mcpK (Methyl-accepting chemotaxis protein McpK), Pseudomonas aeruginosa [Q9HUB1]

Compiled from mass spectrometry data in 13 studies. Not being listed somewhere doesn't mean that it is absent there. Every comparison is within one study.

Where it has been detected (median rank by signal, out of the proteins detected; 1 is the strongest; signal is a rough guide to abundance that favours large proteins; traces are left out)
• cultured cells (Pseudomonas aeruginosa with Pseudomonas phage phiKZ) [#510 of 3300 (1 study)]
• cultured cells (Pseudomonas aeruginosa with Pseudomonas phage WCHPA-P1) [#1000 of 3400 (1 study)]
• cultured cells [#1200 of 2600 (11 studies, middle half 920 to 1700)]

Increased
• carbenicillin (4 h) vs untreated 4 h control — Pseudomonas aeruginosa clinical isolate LESB58 grown in cation-adjusted Mueller-Hinton broth — 1.8× (n=4)
• piperacillin (4 h) vs untreated 4 h control — Pseudomonas aeruginosa clinical isolate LESB58 grown in cation-adjusted Mueller-Hinton broth — 1.8× (n=4)

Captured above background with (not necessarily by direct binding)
• heme probe IW39 vs DMSO, cells grown in minimal medium — probe-labelled, biotin-enriched proteins from Pseudomonas aeruginosa PAO1 cells — 4.3× (n=4)